## Cell-surface glycoproteins of human BJAB B lymphoma cells (rows 1–313 of 939)

BJAB is a human B-cell lymphoma cell line. Intact cells were treated with mild periodate, which oxidizes sialic acids on surface glycoproteins so they can be tagged with aminooxy-biotin. After lysis, the tagged proteins were captured on streptavidin beads and identified by label-free mass spectrometry. This enriches the plasma-membrane glycoproteins exposed on the outside of the cell.

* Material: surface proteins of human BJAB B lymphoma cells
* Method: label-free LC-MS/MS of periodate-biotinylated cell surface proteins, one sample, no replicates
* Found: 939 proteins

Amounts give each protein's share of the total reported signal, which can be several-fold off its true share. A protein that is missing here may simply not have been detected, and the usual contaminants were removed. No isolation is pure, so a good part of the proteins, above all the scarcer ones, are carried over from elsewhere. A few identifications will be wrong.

| Rank | Gene | Protein name | Amount (ppm) | Usual location |
| --- | --- | --- | --- | --- |
| 1 | CD46 | Membrane cofactor protein | 250000 | cytoplasmic vesicle and secretory vesicle |
| 2 | TNFRSF1B | Tumor necrosis factor receptor superfamily member 1B | 91000 | cell membrane and secreted |
| 3 | SIGLEC10/SIGLEC16 | Sialic acid-binding Ig-like lectin 10 | 33000 | cell membrane and secreted |
| 4 | SLC44A2 | Choline transporter-like protein 2 | 12000 | cell membrane and mitochondrion |
| 5 | HLA-DRA | HLA class II histocompatibility antigen, DR alpha chain | 5600 | cell membrane and endoplasmic reticulum |
| 6 | BSG | Basigin | 5200 | melanosome and cell membrane |
| 7 | PTPRC | Receptor-type tyrosine-protein phosphatase C | 2400 | cell membrane and membrane raft |
| 8 | CD82 | CD82 antigen | 1200 | cell membrane and cytoplasmic vesicle |
| 9 | SLC3A2/CLUH/SEC24D | Amino acid transporter heavy chain SLC3A2 | 1200 | apical cell membrane and cell membrane |
| 10 | CD37/ZCCHC13 | Leukocyte antigen CD37 | 1200 | cell membrane |
| 11 | SLC29A1 | Equilibrative nucleoside transporter 1 | 1200 | basolateral cell membrane and apical cell membrane |
| 12 | BCAR3 | Breast cancer anti-estrogen resistance protein 3 | 1100 | cytoplasm and cell junction |
| 13 | ATP1B3 | Sodium/potassium-transporting ATPase subunit beta-3 | 1100 | apical cell membrane and basolateral cell membrane |
| 14 | SYPL1 | Synaptophysin-like protein 1 | 770 | cytoplasmic vesicle membrane and melanosome |
| 15 | ICAM3 | Intercellular adhesion molecule 3 | 740 | membrane |
| 16 | SLC1A5 | Neutral amino acid transporter B(0) | 700 | cell membrane and melanosome |
| 17 | CADM1/CADM3 | Cell adhesion molecule 1 | 690 | cell membrane and synapse |
| 18 | BST2 | Bone marrow stromal antigen 2 | 610 | Golgi and cell membrane |
| 19 | ICAM1 | Intercellular adhesion molecule 1 | 570 | membrane |
| 20 | GYPC | Glycophorin-C | 480 | cell membrane |
| 21 | ALCAM | CD166 antigen | 420 | cell membrane and cell projection |
| 22 | EMP3 | Epithelial membrane protein 3 | 410 | membrane |
| 23 | CD38 | ADP-ribosyl cyclase/cyclic ADP-ribose hydrolase 1 | 400 | cell surface and membrane |
| 24 | CD47 | Leukocyte surface antigen CD47 | 400 | cell membrane |
| 25 | PLXNB2 | Plexin-B2 | 380 | cell membrane |
| 26 | SLC2A1 | Solute carrier family 2, facilitated glucose transporter member 1 | 360 | cell membrane and melanosome |
| 27 | CD19 | B-lymphocyte antigen CD19 | 360 | cell membrane and membrane raft |
| 28 | MCAM | Cell surface glycoprotein MUC18 | 350 | membrane |
| 29 | SIT1 | Signaling threshold-regulating transmembrane adapter 1 | 320 | cell membrane |
| 30 | TFRC/TFR2 | Transferrin receptor protein 1 | 280 | cell membrane and melanosome |
| 31 | HLA-DPA1 | HLA class II histocompatibility antigen, DP alpha 1 chain | 280 | cell membrane and endoplasmic reticulum |
| 32 | HLA-DPB1 | HLA class II histocompatibility antigen, DP beta 1 chain | 260 | cell membrane and endoplasmic reticulum |
| 33 | ATP1B1 | Sodium/potassium-transporting ATPase subunit beta-1 | 250 | cell membrane and apical cell membrane |
| 34 | FAS | Tumor necrosis factor receptor superfamily member 6 | 250 | cell membrane and membrane raft |
| 35 | CD59 | CD59 glycoprotein | 220 | cell membrane and secreted |
| 36 | CD22 | B-cell receptor CD22 | 210 | cell membrane |
| 37 | SLC7A5 | Large neutral amino acids transporter small subunit 1 | 210 | apical cell membrane and cell membrane |
| 38 | CD40 | Tumor necrosis factor receptor superfamily member 5 | 200 | cell membrane and secreted |
| 39 | SMAGP | Small cell adhesion glycoprotein | 200 | cell membrane and cytoplasmic vesicle membrane |
| 40 | SLC1A4 | Neutral amino acid transporter A | 190 | membrane and melanosome |
| 41 | HSPA5 | Endoplasmic reticulum chaperone BiP | 190 | endoplasmic reticulum and melanosome |
| 42 | EMB | Embigin | 190 | cell membrane and synapse |
| 43 | SLC5A6 | Sodium-dependent multivitamin transporter | 170 | cell membrane and apical cell membrane |
| 44 | HLA-DQA1 | HLA class II histocompatibility antigen, DQ alpha 1 chain | 170 | cell membrane and endoplasmic reticulum |
| 45 | SPN | Leukosialin | 170 | membrane and cell projection |
| 46 | NLGN4X/NLGN4Y/NLGN3/… | Neuroligin-4, X-linked | 160 | cell membrane and postsynaptic density membrane |
| 47 | HLA-DRB1 | HLA class II histocompatibility antigen, DRB1 beta chain | 160 | cell membrane and endoplasmic reticulum |
| 48 | PPIA/PPIAL4A/PPIAL4E/… | Peptidyl-prolyl cis-trans isomerase A | 160 | cytoplasm and secreted |
| 49 | TNFRSF13C | Tumor necrosis factor receptor superfamily member 13C | 150 | membrane |
| 50 | CD48 | CD48 antigen | 150 | cell membrane and membrane raft |
| 51 | CD70/RFPL2 | CD70 antigen | 140 | cell membrane |
| 52 | PTPRA/KHDRBS3 | Receptor-type tyrosine-protein phosphatase alpha | 140 | cell membrane and cell junction |
| 53 | DYNC1H1 | Cytoplasmic dynein 1 heavy chain 1 | 140 | cytoplasm and cytoskeleton |
| 54 | CD86/NDUFAF7 | T-lymphocyte activation antigen CD86 | 130 | cell membrane |
| 55 | PCCA | Propionyl-CoA carboxylase alpha chain, mitochondrial | 130 | mitochondrion |
| 56 | LMAN2 | Vesicular integral-membrane protein VIP36 | 130 | endoplasmic reticulum and Golgi |
| 57 | SLC12A2 | Solute carrier family 12 member 2 | 130 | basolateral cell membrane |
| 58 | CD84 | SLAM family member 5 | 130 | cell membrane |
| 59 | LCP1/PLS3/PLS1 | Plastin-2 | 130 | cytoplasm and cytoskeleton |
| 60 | CD79B | B-cell antigen receptor complex-associated protein beta chain | 130 | cell membrane |
| 61 | CD63/PPOX | CD63 antigen | 130 | cell membrane and lysosome |
| 62 | CD80 | T-lymphocyte activation antigen CD80 | 120 | cell membrane |
| 63 | FAM234A | Protein FAM234A | 120 | membrane |
| 64 | HLA-DQB1/HLA-DQB2 | HLA class II histocompatibility antigen, DQ beta 1 chain | 120 | cell membrane and endoplasmic reticulum |
| 65 | SLAMF6 | SLAM family member 6 | 120 | cell membrane |
| 66 | CD53 | Leukocyte surface antigen CD53 | 110 | cell membrane and cell junction |
| 67 | ABCC4 | ATP-binding cassette sub-family C member 4 | 110 | basolateral cell membrane and apical cell membrane |
| 68 | GDPD5 | Glycerophosphodiester phosphodiesterase domain-containing protein 5 | 110 | endomembrane system and cytoplasm |
| 69 | CD79A | B-cell antigen receptor complex-associated protein alpha chain | 110 | cell membrane |
| 70 | RAB7A | Ras-related protein Rab-7a | 110 | cytoplasmic vesicle and phagosome membrane |
| 71 | ACTC1/ACTA2 | Actin, alpha cardiac muscle 1 | 110 | cytoplasm and cytoskeleton |
| 72 | ATP1A1/ATP1A2/ATP1A4/… | Sodium/potassium-transporting ATPase subunit alpha-1 | 110 | cell membrane and basolateral cell membrane |
| 73 | SLC38A2 | Sodium-coupled neutral amino acid symporter 2 | 110 | cell membrane |
| 74 | EEF1A2 | Elongation factor 1-alpha 2 | 100 | endoplasmic reticulum |
| 75 | CD58 | Lymphocyte function-associated antigen 3 | 99 | cell membrane |
| 76 | HSP90AB1/HSP90AB3P/HSP90AB2P/… | Heat shock protein HSP 90-beta | 98 | cytoplasm and melanosome |
| 77 | GGT1/GGT3P/GGT2P/… | Glutathione hydrolase 1 proenzyme | 97 | cell membrane |
| 78 | CYBB/NOX1/NOX3 | NADPH oxidase 2 | 96 | cell membrane |
| 79 | SLC38A5 | Sodium-coupled neutral amino acid transporter 5 | 88 | cell membrane |
| 80 | TUBA1B/TUBA1A/TUBA1C/… | Tubulin alpha-1B chain | 87 | cytoplasm and cytoskeleton |
| 81 | F11R | Junctional adhesion molecule A | 84 | cell junction and tight junction |
| 82 | GAPDH/GAPDHS | Glyceraldehyde-3-phosphate dehydrogenase | 84 | cytoplasm and cytosol |
| 83 | PKM | Pyruvate kinase PKM | 83 | cytoplasm and nucleus |
| 84 | SLC4A7/SLC4A10 | Sodium bicarbonate cotransporter 3 | 80 | basolateral cell membrane and apical cell membrane |
| 85 | RPS27A | Ubiquitin-ribosomal protein eS31 fusion protein | 75 | cytoplasm and nucleus |
| 86 | ICAM2 | Intercellular adhesion molecule 2 | 75 | membrane and cell projection |
| 87 | EVI2B | Protein EVI2B | 74 | membrane |
| 88 | SLC43A3 | Equilibrative nucleobase transporter 1 | 74 | basolateral cell membrane |
| 89 | TSPAN18 | Tetraspanin-18 | 74 | membrane |
| 90 | NPTN | Neuroplastin | 74 | cell membrane and postsynaptic density |
| 91 | ADGRE5 | Adhesion G protein-coupled receptor E5 | 73 | cell membrane and secreted |
| 92 | SLC38A1 | Sodium-coupled neutral amino acid symporter 1 | 72 | cell membrane |
| 93 | SSTR2 | Somatostatin receptor type 2 | 70 | cell membrane and cytoplasm |
| 94 | ITGB1 | Integrin beta-1 | 69 | cell membrane and cell projection |
| 95 | HSP90AA1/HSP90AA2P/HSP90AA5P | Heat shock protein HSP 90-alpha | 65 | nucleus and cytoplasm |
| 96 | PRDX1 | Peroxiredoxin-1 | 63 | cytoplasm and melanosome |
| 97 | CD74 | HLA class II histocompatibility antigen gamma chain | 62 | cell membrane and endoplasmic reticulum |
| 98 | MPZL1 | Myelin protein zero-like protein 1 | 62 | membrane |
| 99 | NCSTN | Nicastrin | 62 | membrane and cytoplasmic vesicle membrane |
| 100 | SLC39A8 | Metal cation symporter ZIP8 | 61 | cell membrane and lysosome |
| 101 | SLC2A5 | Solute carrier family 2, facilitated glucose transporter member 5 | 59 | apical cell membrane and cell membrane |
| 102 | EPHA7/EPHA10 | Ephrin type-A receptor 7 | 59 | cell membrane |
| 103 | ITGB2 | Integrin beta-2 | 59 | cell membrane and membrane raft |
| 104 | CD33 | Myeloid cell surface antigen CD33 | 58 | cell membrane and peroxisome |
| 105 | SLC7A1/SLC7A2 | High affinity cationic amino acid transporter 1 | 56 | cell membrane |
| 106 | MIF | Macrophage migration inhibitory factor | 56 | secreted and cytoplasm |
| 107 | ABCC1/ABCC6 | Multidrug resistance-associated protein 1 | 55 | cell membrane and basolateral cell membrane |
| 108 | HMGB1/HMGB1P1 | High mobility group protein B1 | 54 | nucleus and chromosome |
| 109 | SLC39A14 | Metal cation symporter ZIP14 | 54 | cell membrane and apical cell membrane |
| 110 | SLC43A1 | Large neutral amino acids transporter small subunit 3 | 53 | cell membrane and apical cell membrane |
| 111 | HLA-DQA2 | HLA class II histocompatibility antigen, DQ alpha 2 chain | 52 | cell membrane and endoplasmic reticulum |
| 112 | SEMA4D/SEMA4G | Semaphorin-4D | 49 | cell membrane |
| 113 | SERINC3 | Serine incorporator 3 | 49 | cell membrane and Golgi |
| 114 | GLO1 | Lactoylglutathione lyase | 47 |  |
| 115 | HSPD1 | 60 kDa heat shock protein, mitochondrial | 45 | mitochondrion |
| 116 | SEMA4A | Semaphorin-4A | 44 | cell membrane |
| 117 | LRRC32 | Transforming growth factor beta activator LRRC32 | 43 | cell membrane and cell surface |
| 118 | LRRC25 | Leucine-rich repeat-containing protein 25 | 40 | membrane and cytoplasm |
| 119 | DAG1 | Dystroglycan 1 | 40 | secreted and extracellular space |
| 120 | MME | Neprilysin | 39 | cell membrane |
| 121 | EEF1B2 | Elongation factor 1-beta | 39 |  |
| 122 | NRP2 | Neuropilin-2 | 39 | membrane and secreted |
| 123 | EEF2/EFTUD2 | Elongation factor 2 | 37 | cytoplasm and nucleus |
| 124 | TGFB1 | Transforming growth factor beta-1 proprotein | 36 | secreted and extracellular space |
| 125 | SLC6A6 | Sodium- and chloride-dependent taurine transporter | 36 | cell membrane |
| 126 | YWHAZ | 14-3-3 protein zeta/delta | 35 | cytoplasm and melanosome |
| 127 | KRT8/KRT7 | Keratin, type II cytoskeletal 8 | 34 | cytoplasm and nucleus |
| 128 | UBA1 | Ubiquitin-like modifier-activating enzyme 1 | 33 | cytoplasm and mitochondrion |
| 129 | UCHL1 | Ubiquitin carboxyl-terminal hydrolase isozyme L1 | 33 | cytoplasm and endoplasmic reticulum |
| 130 | IFNGR1 | Interferon gamma receptor 1 | 32 | cell membrane |
| 131 | SLC25A3 | Solute carrier family 25 member 3 | 32 | mitochondrion |
| 132 | CFL1/CFL2 | Cofilin-1 | 31 | nucleus and cytoplasm |
| 133 | ADAM10 | Disintegrin and metalloproteinase domain-containing protein 10 | 30 | cell membrane and Golgi |
| 134 | YWHAQ/SFN | 14-3-3 protein theta | 30 | cytoplasm |
| 135 | PLXNA1/PLXNA2/PLXNA4 | Plexin-A1 | 28 | cell membrane |
| 136 | IL10RB | Interleukin-10 receptor subunit beta | 28 | membrane |
| 137 | PGK1/PGK2 | Phosphoglycerate kinase 1 | 28 | cytoplasm and cytosol |
| 138 | LRRC8D | Volume-regulated anion channel subunit LRRC8D | 28 | cell membrane and endoplasmic reticulum |
| 139 | TUBB/TUBB2A/TUBB8B/… | Tubulin beta chain | 27 | cytoplasm and cytoskeleton |
| 140 | FCER2 | Low affinity immunoglobulin epsilon Fc receptor | 27 | cell membrane and secreted |
| 141 | SPINT1 | Kunitz-type protease inhibitor 1 | 27 | secreted and cytoplasm |
| 142 | NECTIN1 | Nectin-1 | 27 | cell membrane and cell junction |
| 143 | SLC5A3 | Sodium/myo-inositol cotransporter | 26 | apical cell membrane and basolateral cell membrane |
| 144 | PRPS2 | Ribose-phosphate pyrophosphokinase 2 | 26 |  |
| 145 | PDIA3 | Protein disulfide-isomerase A3 | 26 | endoplasmic reticulum and melanosome |
| 146 | CD99 | CD99 antigen | 25 | membrane |
| 147 | S1PR2 | Sphingosine 1-phosphate receptor 2 | 25 | cell membrane |
| 148 | TPI1 | Triosephosphate isomerase | 25 | cytoplasm |
| 149 | YWHAB | 14-3-3 protein beta/alpha | 24 | cytoplasm and melanosome |
| 150 | SLC31A1 | High affinity copper uptake protein 1 | 24 | cell membrane and early endosome membrane |
| 151 | CD320 | CD320 antigen | 23 | cell membrane |
| 152 | VNN2 | Pantetheine hydrolase VNN2 | 22 | cell membrane |
| 153 | UBE2D3/UBE2D1 | Ubiquitin-conjugating enzyme E2 D3 | 21 | cell membrane and endosome membrane |
| 154 | MAG | Myelin-associated glycoprotein | 21 | cell membrane and membrane raft |
| 155 | PILRA | Paired immunoglobulin-like type 2 receptor alpha | 21 | cell membrane and secreted |
| 156 | CLDND1 | Claudin domain-containing protein 1 | 21 | cell junction and tight junction |
| 157 | RAN | GTP-binding nuclear protein Ran | 20 | nucleus and cytoplasm |
| 158 | HNRNPK | Heterogeneous nuclear ribonucleoprotein K | 20 | cytoplasm and nucleus |
| 159 | TMEM30A/TMEM30B | Cell cycle control protein 50A | 20 | membrane and cell membrane |
| 160 | NME1/NME2/NME2P1 | Nucleoside diphosphate kinase A | 20 | cytoplasm and nucleus |
| 161 | LTB | Lymphotoxin-beta | 20 | membrane |
| 162 | TXN | Thioredoxin | 20 | nucleus and cytoplasm |
| 163 | SLC8A1 | Sodium/calcium exchanger 1 | 20 | cell membrane |
| 164 | SLAMF1 | Signaling lymphocytic activation molecule | 19 | cell membrane and secreted |
| 165 | SIRPA/SIRPB1 | Tyrosine-protein phosphatase non-receptor type substrate 1 | 19 | membrane |
| 166 | LY9 | T-lymphocyte surface antigen Ly-9 | 19 | membrane and cell membrane |
| 167 | FLVCR1 | Choline/ethanolamine transporter FLVCR1 | 19 | cell membrane and mitochondrion |
| 168 | MFGE8 | Lactadherin | 19 | membrane and secreted |
| 169 | RUVBL1 | RuvB-like 1 | 18 | nucleus and nucleoplasm |
| 170 | SLC9A1/SLC9A2 | Sodium/hydrogen exchanger 1 | 18 | cell membrane and basolateral cell membrane |
| 171 | IGSF8 | Immunoglobulin superfamily member 8 | 18 | cell membrane |
| 172 | CD55 | Complement decay-accelerating factor | 18 | cell membrane and secreted |
| 173 | PRDX6 | Peroxiredoxin-6 | 17 | cytoplasm and lysosome |
| 174 | GFRA3 | GDNF family receptor alpha-3 | 17 | cell membrane |
| 175 | SLC19A1 | Reduced folate transporter | 17 | cell membrane and apical cell membrane |
| 176 | FAM83G | Protein FAM83G | 17 | cytoplasm and cytosol |
| 177 | PDIA6 | Protein disulfide-isomerase A6 | 17 | endoplasmic reticulum and cell membrane |
| 178 | CD99L2 | CD99 antigen-like protein 2 | 17 | cell membrane and cell junction |
| 179 | HSPA8/HSPA2 | Heat shock cognate 71 kDa protein | 17 | cytoplasm and melanosome |
| 180 | AK2 | Adenylate kinase 2, mitochondrial | 17 | mitochondrion |
| 181 | LNPEP/BEST2 | Leucyl-cystinyl aminopeptidase | 16 | cell membrane and secreted |
| 182 | EIF5A/EIF5AL1 | Eukaryotic translation initiation factor 5A-1 | 16 | cytoplasm and nucleus |
| 183 | UBE2L3 | Ubiquitin-conjugating enzyme E2 L3 | 16 | nucleus and cytoplasm |
| 184 | CCT7 | T-complex protein 1 subunit eta | 16 | cytoplasm |
| 185 | RTN4R | Reticulon-4 receptor | 16 | cell membrane and membrane raft |
| 186 | PPA1 | Inorganic pyrophosphatase | 16 | cytoplasm |
| 187 | LDHA/LDHC/LDHAL6B | L-lactate dehydrogenase A chain | 16 | cytoplasm |
| 188 | LDHB | L-lactate dehydrogenase B chain | 16 | cytoplasm and mitochondrion |
| 189 | SMPDL3B | Acid sphingomyelinase-like phosphodiesterase 3b | 15 | secreted and cell membrane |
| 190 | SLC23A2 | Solute carrier family 23 member 2 | 15 | cell membrane |
| 191 | PEBP1 | Phosphatidylethanolamine-binding protein 1 | 15 | cytoplasm |
| 192 | LAIR1/LAIR2 | Leukocyte-associated immunoglobulin-like receptor 1 | 15 | cell membrane |
| 193 | EPHB1/EPHB3 | Ephrin type-B receptor 1 | 14 | cell membrane and early endosome membrane |
| 194 | ALDOA/ALDOB/ALDOC | Fructose-bisphosphate aldolase A | 14 | cytoplasm and myofibril |
| 195 | ROBO1/ROBO2 | Roundabout homolog 1 | 14 | cell membrane and cell projection |
| 196 | STIP1 | Stress-induced-phosphoprotein 1 | 14 | cytoplasm and nucleus |
| 197 | ULBP3 | UL16-binding protein 3 | 14 | cell membrane |
| 198 | SLC25A4 | ADP/ATP translocase 1 | 14 | mitochondrion and membrane |
| 199 | SLC7A6 | Y+L amino acid transporter 2 | 14 | cell membrane |
| 200 | MET | Hepatocyte growth factor receptor | 14 | membrane and secreted |
| 201 | ST14 | Suppressor of tumorigenicity 14 protein | 13 | membrane |
| 202 | PTGES3 | Prostaglandin E synthase 3 | 13 | cytoplasm |
| 203 | VDAC2 | Non-selective voltage-gated ion channel VDAC2 | 13 | mitochondrion and membrane |
| 204 | EPHA5/EPHA8 | Ephrin type-A receptor 5 | 13 | cell membrane and cell projection |
| 205 | TUFM | Elongation factor Tu, mitochondrial | 13 | mitochondrion |
| 206 | MS4A1 | B-lymphocyte antigen CD20 | 13 | cell membrane |
| 207 | FAM3C | Protein FAM3C | 13 | secreted and cytoplasmic vesicle |
| 208 | IL2RG | Cytokine receptor common subunit gamma | 12 | cell membrane and cell surface |
| 209 | HSPA9 | Stress-70 protein, mitochondrial | 12 | mitochondrion and nucleus |
| 210 | SLC30A1 | Proton-coupled zinc antiporter SLC30A1 | 12 | cell membrane and basolateral cell membrane |
| 211 | IL21R | Interleukin-21 receptor | 12 | membrane |
| 212 | ANO6 | Anoctamin-6 | 12 | cell membrane |
| 213 | LAMP2 | Lysosome-associated membrane glycoprotein 2 | 12 | lysosome and endosome membrane |
| 214 | APEX1 | DNA repair nuclease/redox regulator APEX1 | 12 | nucleus and nucleolus |
| 215 | YWHAE | 14-3-3 protein epsilon | 12 | nucleus and cytoplasm |
| 216 | PLXNC1/TLR2 | Plexin-C1 | 12 | membrane |
| 217 | SUSD3 | Sushi domain-containing protein 3 | 12 | cell membrane |
| 218 | IGHD | Immunoglobulin heavy constant delta | 12 | secreted and cell membrane |
| 219 | ACAT2 | Acetyl-CoA acetyltransferase, cytosolic | 12 | cytoplasm and cytosol |
| 220 | SLC16A1 | Monocarboxylate transporter 1 | 11 | cell membrane and basolateral cell membrane |
| 221 | PRPS1/PRPS1L1 | Ribose-phosphate pyrophosphokinase 1 | 11 |  |
| 222 | LDLR | Low-density lipoprotein receptor | 11 | cell membrane and membrane |
| 223 | GLG1 | Golgi apparatus protein 1 | 11 | Golgi and cytoplasm |
| 224 | PCBP1 | Poly(rC)-binding protein 1 | 11 | nucleus and cytoplasm |
| 225 | SCARB1 | Scavenger receptor class B member 1 | 11 | cell membrane and membrane |
| 226 | CALR | Calreticulin | 11 | endoplasmic reticulum and cytoplasm |
| 227 | PLPP3 | Phospholipid phosphatase 3 | 11 | cell membrane and basolateral cell membrane |
| 228 | HMGCS1/HMGCS2 | Hydroxymethylglutaryl-CoA synthase, cytoplasmic | 10 | cytoplasm |
| 229 | STMN1 | Stathmin | 10 | cytoplasm and cytoskeleton |
| 230 | SLC26A6 | Solute carrier family 26 member 6 | 10 | cell membrane and apical cell membrane |
| 231 | SLC4A8 | Electroneutral sodium bicarbonate exchanger 1 | 9.8 | apical cell membrane and basolateral cell membrane |
| 232 | SLC29A2 | Equilibrative nucleoside transporter 2 | 9.7 | apical cell membrane and basolateral cell membrane |
| 233 | RPN1 | Dolichyl-diphosphooligosaccharide--protein glycosyltransferase subunit 1 | 9.3 | endoplasmic reticulum and melanosome |
| 234 | TSPAN14 | Tetraspanin-14 | 9.3 | cell membrane |
| 235 | ANXA6 | Annexin A6 | 9.2 | cytoplasm and melanosome |
| 236 | PFN1 | Profilin-1 | 9.2 | cytoplasm and cytoskeleton |
| 237 | FKBP1A | Peptidyl-prolyl cis-trans isomerase FKBP1A | 9.1 | cytoplasm and cytosol |
| 238 | HSPA4 | Heat shock 70 kDa protein 4 | 9 | cytoplasm |
| 239 | CD81 | CD81 antigen | 8.9 | cell membrane and basolateral cell membrane |
| 240 | ADAM17 | Disintegrin and metalloproteinase domain-containing protein 17 | 8.7 | cell membrane |
| 241 | OLA1 | Obg-like ATPase 1 | 8.7 | cytoplasm and nucleus |
| 242 | PTK7 | Inactive tyrosine-protein kinase 7 | 8.6 | membrane and cell junction |
| 243 | CALU | Calumenin | 8.4 | endoplasmic reticulum and Golgi |
| 244 | SLC6A9 | Sodium- and chloride-dependent glycine transporter 1 | 8.4 | cell membrane |
| 245 | CYB561A3 | Lysosomal membrane ascorbate-dependent ferrireductase CYB561A3 | 8.4 | late endosome membrane and lysosome |
| 246 | ASNS | Asparagine synthetase [glutamine-hydrolyzing] | 8.3 |  |
| 247 | SLC20A1 | Sodium-dependent phosphate transporter 1 | 8.2 | cell membrane |
| 248 | SLC52A2 | Solute carrier family 52, riboflavin transporter, member 2 | 8.1 | cell membrane |
| 249 | RAC2/RAC3 | Ras-related C3 botulinum toxin substrate 2 | 8 | cytoplasm |
| 250 | P2RY8 | S-geranylgeranyl-glutathione receptor P2RY8 | 8 | cell membrane |
| 251 | IL27RA | Interleukin-27 receptor subunit alpha | 8 | membrane |
| 252 | ACOT7 | Cytosolic acyl coenzyme A thioester hydrolase | 7.9 | cytoplasm and cytosol |
| 253 | RCC2 | Protein RCC2 | 7.9 | nucleus and nucleolus |
| 254 | PCNA | Proliferating cell nuclear antigen | 7.9 | nucleus |
| 255 | MSN/RDX | Moesin | 7.9 | cell membrane and cytoplasm |
| 256 | CXCR5 | C-X-C chemokine receptor type 5 | 7.8 | cell membrane |
| 257 | H2AC11 | Histone H2A type 1 | 7.8 | nucleus and chromosome |
| 258 | VCAM1 | Vascular cell adhesion protein 1 | 7.7 | cell membrane and secreted |
| 259 | PARK7 | Parkinson disease protein 7 | 7.7 | cell membrane and cytoplasm |
| 260 | GOT2 | Aspartate aminotransferase, mitochondrial | 7.7 | mitochondrion and cell membrane |
| 261 | ITGAM | Integrin alpha-M | 7.6 | cell membrane and membrane raft |
| 262 | TSPAN33 | Tetraspanin-33 | 7.6 | cell membrane and cell junction |
| 263 | ITGA4 | Integrin alpha-4 | 7.6 | membrane |
| 264 | CCR7 | C-C chemokine receptor type 7 | 7.6 | cell membrane |
| 265 | CISD1 | CDGSH iron-sulfur domain-containing protein 1 | 7.6 | mitochondrion |
| 266 | TMEM154 | Transmembrane protein 154 | 7.5 | membrane |
| 267 | PGAM1/PGAM2/PGAM4 | Phosphoglycerate mutase 1 | 7.5 |  |
| 268 | PPP2R1A/PPP2R1B | Serine/threonine-protein phosphatase 2A 65 kDa regulatory subunit A alpha isoform | 7.2 | cytoplasm and nucleus |
| 269 | ARHGDIB | Rho GDP-dissociation inhibitor 2 | 7.2 | cytoplasm and cytosol |
| 270 | CANX | Calnexin | 7.1 | endoplasmic reticulum and mitochondrion |
| 271 | MDH1 | Malate dehydrogenase, cytoplasmic | 7 | cytoplasm and cytosol |
| 272 | SLC39A10 | Zinc transporter ZIP10 | 6.9 | cell membrane and apical cell membrane |
| 273 | SLCO4A1 | Solute carrier organic anion transporter family member 4A1 | 6.9 | cell membrane |
| 274 | H2BC12/H2BC26/H2BC1 | Histone H2B type 1-K | 6.9 | nucleus and chromosome |
| 275 | MCM6 | DNA replication licensing factor MCM6 | 6.8 | nucleus and chromosome |
| 276 | CLIC1 | Chloride intracellular channel protein 1 | 6.8 | nucleus and cytoplasm |
| 277 | PLEK | Pleckstrin | 6.8 |  |
| 278 | VDAC1 | Non-selective voltage-gated ion channel VDAC1 | 6.7 | mitochondrion and cell membrane |
| 279 | EIF4A1/EIF4A2 | Eukaryotic initiation factor 4A-I | 6.7 | cytoplasm and perinuclear region |
| 280 | FCGR2B | Low affinity immunoglobulin gamma Fc region receptor II-b | 6.7 | cell membrane |
| 281 | HRG | Histidine-rich glycoprotein | 6.7 | secreted |
| 282 | EEF1G | Elongation factor 1-gamma | 6.5 |  |
| 283 | AHCY | Adenosylhomocysteinase | 6.5 | cytoplasm and melanosome |
| 284 | ITGAV | Integrin alpha-V | 6.4 | cell membrane and cell junction |
| 285 | CD151 | CD151 antigen | 6.4 | cell membrane |
| 286 | ABCC5 | ATP-binding cassette sub-family C member 5 | 6.4 | basolateral cell membrane and Golgi |
| 287 | SLC25A5/SLC25A31 | ADP/ATP translocase 2 | 6.3 | mitochondrion and membrane |
| 288 | TMED7 | Transmembrane emp24 domain-containing protein 7 | 6.3 | endoplasmic reticulum and Golgi |
| 289 | TUBA4A | Tubulin alpha-4A chain | 6.3 | cytoplasm and cytoskeleton |
| 290 | SERINC5 | Serine incorporator 5 | 6.2 | cell membrane and cytoplasm |
| 291 | ESAM | Endothelial cell-selective adhesion molecule | 6.2 | cell junction and adherens junction |
| 292 | PCBP2/PCBP3 | Poly(rC)-binding protein 2 | 6.2 | nucleus and cytoplasm |
| 293 | AKR1B1 | Aldo-keto reductase family 1 member B1 | 6.2 | cytoplasm |
| 294 | IFI30 | Gamma-interferon-inducible lysosomal thiol reductase | 6.2 | secreted and lysosome |
| 295 | ITGAL | Integrin alpha-L | 6.2 | cell membrane |
| 296 | CORO1A | Coronin-1A | 6.1 | cytoplasm and cytoskeleton |
| 297 | IDI1 | Isopentenyl-diphosphate Delta-isomerase 1 | 6.1 | peroxisome |
| 298 | ATP13A3 | Polyamine-transporting ATPase 13A3 | 6.1 | recycling endosome membrane and early endosome membrane |
| 299 | NPM1 | Nucleophosmin | 6.1 | nucleus and nucleolus |
| 300 | HLA-A | HLA class I histocompatibility antigen, A alpha chain | 6 | cell membrane and endoplasmic reticulum |
| 301 | FCRL1 | Fc receptor-like protein 1 | 5.9 | cell membrane |
| 302 | SLC12A6/TYRP1 | Solute carrier family 12 member 6 | 5.9 | cell membrane and basolateral cell membrane |
| 303 | ECE1 | Endothelin-converting enzyme 1 | 5.9 | cell membrane |
| 304 | TM9SF3 | Transmembrane 9 superfamily member 3 | 5.8 | membrane |
| 305 | RAP1A/RAP1B/RAP1BL | Ras-related protein Rap-1A | 5.8 | cell membrane and cytoplasm |
| 306 | FZD2 | Frizzled-2 | 5.8 | membrane and cell membrane |
| 307 | SCP2 | Sterol carrier protein 2 | 5.8 | peroxisome and cytoplasm |
| 308 | CCT2 | T-complex protein 1 subunit beta | 5.8 | cytoplasm |
| 309 | ACP3 | Prostatic acid phosphatase | 5.8 | secreted and cell membrane |
| 310 | DDX39B/DDX39A | Spliceosome RNA helicase DDX39B | 5.8 | nucleus and cytoplasm |
| 311 | PRDX3 | Thioredoxin-dependent peroxide reductase, mitochondrial | 5.7 | mitochondrion and cytoplasm |
| 312 | ATP5F1B | ATP synthase F(1) complex subunit beta, mitochondrial | 5.6 | mitochondrion |
| 313 | ACE | Angiotensin-converting enzyme | 5.6 | cell membrane and cytoplasm |

B-cell and lymphocyte surface molecules are prominent, including CD19, CD22, CD37, CD40, PTPRC (CD45) and HLA class II DR, DP and DQ chains. The complement regulators CD46 and CD59 and nutrient transporters such as SLC3A2, SLC7A5, SLC1A5 and SLC2A1 are also captured. Some intracellular proteins, such as the ER chaperone HSPA5, are carried through the enrichment at low levels.